**Vascular endothelial growth factor receptor 1 (Flt1), Rattus norvegicus [P53767]**

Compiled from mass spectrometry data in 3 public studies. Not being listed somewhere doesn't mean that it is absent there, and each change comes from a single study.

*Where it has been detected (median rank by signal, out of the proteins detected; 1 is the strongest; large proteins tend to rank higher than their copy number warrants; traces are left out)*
- plantaris muscle: rank 620 of 1100 (1 study)
- glomerulus: rank 3300 of 6200 (1 study)
- heart: rank 4400 of 6700 (1 study)

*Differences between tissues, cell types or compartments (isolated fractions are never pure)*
- tubules vs glomeruli, after ex vivo perifusion [Rattus norvegicus]: 9.1-fold lower (n=3)